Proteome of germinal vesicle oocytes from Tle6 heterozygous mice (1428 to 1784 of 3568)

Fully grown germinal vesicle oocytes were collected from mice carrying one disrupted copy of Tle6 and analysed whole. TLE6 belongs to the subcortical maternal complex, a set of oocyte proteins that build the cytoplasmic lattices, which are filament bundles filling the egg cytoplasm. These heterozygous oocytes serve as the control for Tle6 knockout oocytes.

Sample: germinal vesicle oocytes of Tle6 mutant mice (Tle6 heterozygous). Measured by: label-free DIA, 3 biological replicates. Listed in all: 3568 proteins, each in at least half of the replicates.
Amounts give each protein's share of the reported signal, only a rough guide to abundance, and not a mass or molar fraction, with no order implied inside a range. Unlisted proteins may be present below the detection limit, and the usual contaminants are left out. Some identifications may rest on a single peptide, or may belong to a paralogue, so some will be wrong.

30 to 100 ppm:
gene	description
Abcd3	ATP-binding cassette sub-family D member 3
Abce1	ATP-binding cassette sub-family E member 1
Abhd10	Palmitoyl-protein thioesterase ABHD10, mitochondrial
Abraxas2	BRISC complex subunit Abraxas 2
Acaa2	3-ketoacyl-CoA thiolase, mitochondrial
Acad11	Acyl-CoA dehydrogenase family member 11
Acadvl	Very long-chain specific acyl-CoA dehydrogenase, mitochondrial
Acot9	Acyl-coenzyme A thioesterase 9, mitochondrial
Acsf2	Medium-chain acyl-CoA ligase ACSF2, mitochondrial
Actr1b	Beta-centractin
Agfg1	Arf-GAP domain and FG repeat-containing protein 1
Agps	Alkyldihydroxyacetonephosphate synthase, peroxisomal
Aimp1	Aminoacyl tRNA synthase complex-interacting multifunctional protein 1
Aimp2	Aminoacyl tRNA synthase complex-interacting multifunctional protein 2
Aldh5a1	Succinate-semialdehyde dehydrogenase, mitochondrial
Alg10b	Dol-P-Glc:Glc(2)Man(9)GlcNAc(2)-PP-Dol alpha-1,2-glucosyltransferase
Alg5	Dolichyl-phosphate beta-glucosyltransferase
Ap1g1	AP-1 complex subunit gamma-1
Ap3b1	AP-3 complex subunit beta-1
Aprt	Adenine phosphoribosyltransferase
Arhgap1	Rho GTPase-activating protein 1
Arpc1a	Actin-related protein 2/3 complex subunit 1A
Arpc3	Actin-related protein 2/3 complex subunit 3
Atad1	Outer mitochondrial transmembrane helix translocase
Atad3a	ATPase family AAA domain-containing protein 3A
Atg2a	Autophagy-related protein 2 homolog A
Atp5mj	ATP synthase F(0) complex subunit j, mitochondrial
Atp5pf	ATP synthase peripheral stalk subunit F6, mitochondrial
Aven	Cell death regulator Aven
Bcap31	B-cell receptor-associated protein 31
Bcl2l13	Bcl-2-like protein 13
Bin2	Bridging integrator 2
Bnip3l	BCL2/adenovirus E1B 19 kDa protein-interacting protein 3-like
Brox	BRO1 domain-containing protein BROX
Bst2	Bone marrow stromal antigen 2
Cab39	Calcium-binding protein 39
Cacfd1	Calcium channel flower homolog
Cadm1	Cell adhesion molecule 1
Cast	Calpastatin
Cbx1	Chromobox protein homolog 1
Ccs	Copper chaperone for superoxide dismutase
Cd36	Platelet glycoprotein 4
Chchd3	MICOS complex subunit Mic19
Chmp2b	Charged multivesicular body protein 2b
Cirbp	Cold-inducible RNA-binding protein
Cit	Citron Rho-interacting kinase
Clint1	Clathrin interactor 1
Clpp	ATP-dependent Clp protease proteolytic subunit, mitochondrial
Clptm1	Putative lipid scramblase CLPTM1
Cmc1	COX assembly mitochondrial protein homolog
Cnpy4	Protein canopy homolog 4
Cog5	Conserved oligomeric Golgi complex subunit 5
Crkl	Crk-like protein
Csnk1e	Casein kinase I isoform epsilon
Csrp1	Cysteine and glycine-rich protein 1
Cul2	Cullin-2
Dbi	Acyl-CoA-binding protein
Dctn1	Dynactin subunit 1
Dctn3	Dynactin subunit 3
Dctn4	Dynactin subunit 4
Ddx5	Probable ATP-dependent RNA helicase DDX5
Derl2	Derlin-2
Dgat1	Diacylglycerol O-acyltransferase 1
Dhx15	ATP-dependent RNA helicase DHX15
Dhx9	ATP-dependent RNA helicase A
Dnajc11	DnaJ homolog subfamily C member 11
Dnajc19	Mitochondrial import inner membrane translocase subunit TIM14
Dnlz	DNL-type zinc finger protein
Dock7	Dedicator of cytokinesis protein 7
Dpcd	Protein DPCD
Dpm1	Dolichol-phosphate mannosyltransferase subunit 1
Dpp3	Dipeptidyl peptidase 3
Echdc1	Ethylmalonyl-CoA decarboxylase
Efl1	Elongation factor-like GTPase 1
Eif1ax	Eukaryotic translation initiation factor 1A, X-chromosomal
Eif3e	Eukaryotic translation initiation factor 3 subunit E
Eif3f	Eukaryotic translation initiation factor 3 subunit F
Elac2	Zinc phosphodiesterase ELAC protein 2
Eml4	Echinoderm microtubule-associated protein-like 4
Entpd2	Ectonucleoside triphosphate diphosphohydrolase 2
Eps15	Epidermal growth factor receptor substrate 15
Eps15l1	Epidermal growth factor receptor substrate 15-like 1
Ero1a	ERO1-like protein alpha
Ethe1	Persulfide dioxygenase ETHE1, mitochondrial
Fam107b	Protein FAM107B
Fam177a1	Protein FAM177A1
Fam221a	Protein FAM221A
Fam83g	Protein FAM83G
Fars2	Phenylalanine--tRNA ligase, mitochondrial
Farsa	Phenylalanine--tRNA ligase alpha subunit
Fbp2	Fructose-1,6-bisphosphatase isozyme 2
Fbxo3	F-box only protein 3
Fbxo30	F-box only protein 30
Fermt2	Fermitin family homolog 2
Fhip1a	FHF complex subunit HOOK-interacting protein 1A
Flii	Protein flightless-1 homolog
Fth1	Ferritin heavy chain
Ftl1	Ferritin light chain 1
Fus	RNA-binding protein FUS
Fut11	GDP-fucose protein O-fucosyltransferase 4
Gak	Cyclin-G-associated kinase
Gcc2	GRIP and coiled-coil domain-containing protein 2
Gcn1	Stalled ribosome sensor GCN1
Gfer	FAD-linked sulfhydryl oxidase ALR
Gfm1	Elongation factor G, mitochondrial
Gkap1	G kinase-anchoring protein 1
Glg1	Golgi apparatus protein 1
Gnaq	Guanine nucleotide-binding protein G(q) subunit alpha
Gnpat	Dihydroxyacetone phosphate acyltransferase
Golga2	Golgin subfamily A member 2
Golga7	Golgin subfamily A member 7
Gorasp2	Golgi reassembly-stacking protein 2
Gpx3	Glutathione peroxidase 3
Gpx4	Phospholipid hydroperoxide glutathione peroxidase GPX4
Grb2	Growth factor receptor-bound protein 2
Gss	Glutathione synthetase
Gtpbp1	GTP-binding protein 1
H2ac20/Hist2h2aa1	Histone H2A type 2-C
Hdac2	Histone deacetylase 2
Hdhd2	Haloacid dehalogenase-like hydrolase domain-containing protein 2
Hid1	Protein HID1
Hip1r	Huntingtin-interacting protein 1-related protein
Hmga2	High mobility group protein HMGI-C
Hmgb1	High mobility group protein B1
Hmgb2	High mobility group protein B2
Hmox2	Heme oxygenase 2
Hnrnpc	Heterogeneous nuclear ribonucleoproteins C1/C2
Hnrnpul2	Heterogeneous nuclear ribonucleoprotein U-like protein 2
Hsd17b8	(3R)-3-hydroxyacyl-CoA dehydrogenase
Hsd3b1	3 beta-hydroxysteroid dehydrogenase/Delta 5-->4-isomerase type 1
Htra1	Serine protease HTRA1
Hypk	Huntingtin-interacting protein K
Igkc	Immunoglobulin kappa constant
Ipcef1	Interactor protein for cytohesin exchange factors 1
Ipo7	Importin-7
Iscu	Iron-sulfur cluster assembly enzyme ISCU
Itfg1	T-cell immunomodulatory protein
Itsn2	Intersectin-2
Jakmip1	Janus kinase and microtubule-interacting protein 1
Jam3	Junctional adhesion molecule C
Jpt1	Jupiter microtubule associated homolog 1
Kars1	Lysine--tRNA ligase
Kgd4	Alpha-ketoglutarate dehydrogenase component 4
Khsrp	Far upstream element-binding protein 2
Kiaa2013	Uncharacterized protein KIAA2013
Kif14	Kinesin-like protein KIF14
Kpna6	Importin subunit alpha-7
Laptm4b	Lysosomal-associated transmembrane protein 4B
Larp4	La-related protein 4
Ldhd	Probable D-lactate dehydrogenase, mitochondrial
Lypla2	Acyl-protein thioesterase 2
Lyrm4	LYR motif-containing protein 4
Macf1	Microtubule-actin cross-linking factor 1, isoforms 1/2/3/4
Madd	MAP kinase-activating death domain protein
Map2k1	Dual specificity mitogen-activated protein kinase kinase 1
Map2k2	Dual specificity mitogen-activated protein kinase kinase 2
Mapk1	Mitogen-activated protein kinase 1
Marf1	Meiosis regulator and mRNA stability factor 1
Mark2	Serine/threonine-protein kinase MARK2
Mars1	Methionine--tRNA ligase, cytoplasmic
Mat1a	S-adenosylmethionine synthase isoform type-1
Matr3	Matrin-3
Mcm4	DNA replication licensing factor MCM4
Mcm5	DNA replication licensing factor MCM5
Mcm6	DNA replication licensing factor MCM6
Mcm7	DNA replication licensing factor MCM7
Meak7	MTOR-associated protein MEAK7
Metap2	Methionine aminopeptidase 2
Mia2	Melanoma inhibitory activity protein 2
Mink1	Misshapen-like kinase 1
Mtdh	Protein LYRIC
Mtmr7	Phosphatidylinositol-3-phosphate phosphatase MTMR7
Mtmr9	Myotubularin-related protein 9
Myo1e	Unconventional myosin-Ie
Naa11	N-alpha-acetyltransferase 11
Naa15	N-alpha-acetyltransferase 15, NatA auxiliary subunit
Naprt	Nicotinate phosphoribosyltransferase
Nars1	Asparagine--tRNA ligase, cytoplasmic
Naxd	ATP-dependent (S)-NAD(P)H-hydrate dehydratase
Ndc1	Nucleoporin NDC1
Ndrg4	Protein NDRG4
Ndufa8	NADH dehydrogenase [ubiquinone] 1 alpha subcomplex subunit 8
Ndufaf7	Protein arginine methyltransferase NDUFAF7, mitochondrial
Ndufb6	NADH dehydrogenase [ubiquinone] 1 beta subcomplex subunit 6
Ndufb7	NADH dehydrogenase [ubiquinone] 1 beta subcomplex subunit 7
Ndufb9	NADH dehydrogenase [ubiquinone] 1 beta subcomplex subunit 9
Ndufs2	NADH dehydrogenase [ubiquinone] iron-sulfur protein 2, mitochondrial
Ndufs8	NADH dehydrogenase [ubiquinone] iron-sulfur protein 8, mitochondrial
Ninj2	Ninjurin-2
Nlrp9c	NACHT, LRR and PYD domains-containing protein 9C
Nme1	Nucleoside diphosphate kinase A
Nopchap1	NOP protein chaperone 1
Nrbp1	Nuclear receptor-binding protein
Nudt14	Uridine diphosphate glucose pyrophosphatase NUDT14
Nudt7	Peroxisomal coenzyme A diphosphatase NUDT7
Nup37	Nucleoporin Nup37
Nup54	Nuclear pore complex protein Nup54
Oga	Protein O-GlcNAcase
Oxct1	Succinyl-CoA:3-ketoacid coenzyme A transferase 1, mitochondrial
Pabpn1	Polyadenylate-binding protein 2
Paqr6	Membrane progestin receptor delta
Parp4	Protein mono-ADP-ribosyltransferase PARP4
Pcmt1	Protein-L-isoaspartate(D-aspartate) O-methyltransferase
Pcyox1	Prenylcysteine oxidase 1
Pde3a	cGMP-inhibited 3',5'-cyclic phosphodiesterase 3A
Pdia5	Protein disulfide-isomerase A5
Pdlim1	PDZ and LIM domain protein 1
Pdpr	Pyruvate dehydrogenase phosphatase regulatory subunit, mitochondrial
Pex5	Peroxisomal targeting signal 1 receptor
Pfas	Phosphoribosylformylglycinamidine synthase
Phf5a	PHD finger-like domain-containing protein 5A
Pip4p1	Type 1 phosphatidylinositol 4,5-bisphosphate 4-phosphatase
Pitpna	Phosphatidylinositol transfer protein alpha isoform
Plec	Plectin
Plpp3	Phospholipid phosphatase 3
Ppip5k2	Inositol hexakisphosphate and diphosphoinositol-pentakisphosphate kinase 2
Ppm1h	Protein phosphatase 1H
Ppox	Protoporphyrinogen oxidase
Ppp1r10	Serine/threonine-protein phosphatase 1 regulatory subunit 10
Ppp2r5c	Serine/threonine-protein phosphatase 2A 56 kDa regulatory subunit gamma isoform
Prdx4	Peroxiredoxin-4
Prkag1	5'-AMP-activated protein kinase subunit gamma-1
Prmt1	Protein arginine N-methyltransferase 1
Prmt7	Protein arginine N-methyltransferase 7
Prpf19	Pre-mRNA-processing factor 19
Prpf8	Pre-mRNA-processing-splicing factor 8
Prrc2c	Protein PRRC2C
Prxl2a	Peroxiredoxin-like 2A
Psmd4	26S proteasome non-ATPase regulatory subunit 4
Ptges2	Prostaglandin E synthase 2
Ptgis	Prostacyclin synthase
Ptrhd1	Putative peptidyl-tRNA hydrolase PTRHD1
Q91V76	Ester hydrolase C11orf54 homolog
Rab27a	Ras-related protein Rab-27A
Rab38	Ras-related protein Rab-38
Rabac1	Prenylated Rab acceptor protein 1
Rala	Ras-related protein Ral-A
Rars2	Probable arginine--tRNA ligase, mitochondrial
Rbbp7	Histone-binding protein RBBP7
Rbms2	RNA-binding motif, single-stranded-interacting protein 2
Rcc2	Protein RCC2
Rdh10	Retinol dehydrogenase 10
Reep2	Receptor expression-enhancing protein 2
Rfc2	Replication factor C subunit 2
Rfk	Riboflavin kinase
Rnf123	E3 ubiquitin-protein ligase RNF123
Rock1	Rho-associated protein kinase 1
Rock2	Rho-associated protein kinase 2
Rpa2	Replication protein A 32 kDa subunit
Rpl31	Large ribosomal subunit protein eL31
Rpl32	Large ribosomal subunit protein eL32
Rpl36a	Large ribosomal subunit protein eL42
Rpl37a	Large ribosomal subunit protein eL43
Rps15	Small ribosomal subunit protein uS19
Rps21	Small ribosomal subunit protein eS21
Rps27	Small ribosomal subunit protein eS27
Rragc	Ras-related GTP-binding protein C
Rras	Ras-related protein R-Ras
Rrm1	Ribonucleoside-diphosphate reductase large subunit
Rrm2	Ribonucleoside-diphosphate reductase subunit M2
S100a11	Protein S100-A11
Safb	Scaffold attachment factor B1
Scamp1	Secretory carrier-associated membrane protein 1
Scamp3	Secretory carrier-associated membrane protein 3
Scfd2	Sec1 family domain-containing protein 2
Sdcbp2	Syntenin-2
Sec16a	Protein transport protein Sec16A
Sec63	Translocation protein SEC63 homolog
Sel1l	Protein sel-1 homolog 1
Selenow	Selenoprotein W
Serpinh1	Serpin H1
Sf3b1	Splicing factor 3B subunit 1
Sh3gl1	Endophilin-A2
Shmt1	Serine hydroxymethyltransferase, cytosolic
Shmt2	Serine hydroxymethyltransferase, mitochondrial
Sirt2	NAD-dependent protein deacetylase sirtuin-2
Skic8	Superkiller complex protein 8
Slc25a14	Brain mitochondrial carrier protein 1
Slc25a20	Mitochondrial carnitine/acylcarnitine carrier protein
Slc30a9	Proton-coupled zinc antiporter SLC30A9, mitochondrial
Slc35b2	Adenosine 3'-phospho 5'-phosphosulfate transporter 1
Slc6a7	Sodium-dependent proline transporter
Slc7a6os	Probable RNA polymerase II nuclear localization protein SLC7A6OS
Smc2	Structural maintenance of chromosomes protein 2
Snrpa	U1 small nuclear ribonucleoprotein A
Snrpa1	U2 small nuclear ribonucleoprotein A'
Snrpb/Snrpn	Small nuclear ribonucleoprotein-associated protein B
Snrpd3	Small nuclear ribonucleoprotein Sm D3
Snu13	NHP2-like protein 1
Snx11	Sorting nexin-11
Spag1	Sperm-associated antigen 1
Spcs3	Signal peptidase complex subunit 3
Specc1l	Cytospin-A
Srp14	Signal recognition particle 14 kDa protein
Srpk1	SRSF protein kinase 1
Srprb	Signal recognition particle receptor subunit beta
Ssbp1	Single-stranded DNA-binding protein, mitochondrial
Ssr1	Translocon-associated protein subunit alpha
Stambp	STAM-binding protein
Stau1	Double-stranded RNA-binding protein Staufen homolog 1
Strip1	Striatin-interacting protein 1
Stx5	Syntaxin-5
Stx7	Syntaxin-7
Suclg1	Succinate--CoA ligase [ADP/GDP-forming] subunit alpha, mitochondrial
Syap1	Synapse-associated protein 1
Synj1	Synaptojanin-1
Tcea1	Transcription elongation factor A protein 1
Tdrkh	Tudor and KH domain-containing protein
Tecr	Very-long-chain enoyl-CoA reductase
Tex264	Testis-expressed protein 264 homolog
Tfb1m	Dimethyladenosine transferase 1, mitochondrial
Thg1l	Probable tRNA(His) guanylyltransferase
Tial1	Nucleolysin TIAR
Timm50	Mitochondrial import inner membrane translocase subunit TIM50
Tjp2	Tight junction protein 2
Tmem11	Transmembrane protein 11, mitochondrial
Tmem126a	Transmembrane protein 126A
Tmem165	Putative divalent cation/proton antiporter TMEM165
Tmem167a	Protein kish-A
Tmem19	Transmembrane protein 19
Tmem42	Transmembrane protein 42
Tnpo1	Transportin-1
Tollip	Toll-interacting protein
Tom1l2	TOM1-like protein 2
Tomm70	Mitochondrial import receptor subunit TOM70
Tprg1l	Tumor protein p63-regulated gene 1-like protein
Trappc4	Trafficking protein particle complex subunit 4
Trip12	E3 ubiquitin-protein ligase TRIP12
Trip13	Pachytene checkpoint protein 2 homolog
Trmt112	Multifunctional methyltransferase subunit TRM112-like protein
Tspan6	Tetraspanin-6
Ttc1	Tetratricopeptide repeat protein 1
Ttk	Dual specificity protein kinase TTK
Ttyh3	Protein tweety homolog 3
Tubg2	Tubulin gamma-2 chain
Tulp3	Tubby-related protein 3
Ubac2	Ubiquitin-associated domain-containing protein 2
Ubap2l	Ubiquitin-associated protein 2-like
Ube2c	Ubiquitin-conjugating enzyme E2 C
Ube2e3/Ube2e2	Ubiquitin-conjugating enzyme E2 E3
Ube2z	Ubiquitin-conjugating enzyme E2 Z
Uqcc2	Ubiquinol-cytochrome c reductase complex assembly factor 2
Use1	Vesicle transport protein USE1
Usp19	Ubiquitin carboxyl-terminal hydrolase 19
Usp30	Ubiquitin carboxyl-terminal hydrolase 30
Usp4	Ubiquitin carboxyl-terminal hydrolase 4
Vamp4	Vesicle-associated membrane protein 4
Vamp8	Vesicle-associated membrane protein 8
Vars1	Valine--tRNA ligase
Vcpkmt	Protein N-lysine methyltransferase METTL21D
Vps45	Vacuolar protein sorting-associated protein 45
Vti1a	Vesicle transport through interaction with t-SNAREs homolog 1A
Vti1b	Vesicle transport through interaction with t-SNAREs homolog 1B
Wbp2	WW domain-binding protein 2
Zfp57	Zinc finger protein 57
Zfpl1	Zinc finger protein-like 1
Zw10	Centromere/kinetochore protein zw10 homolog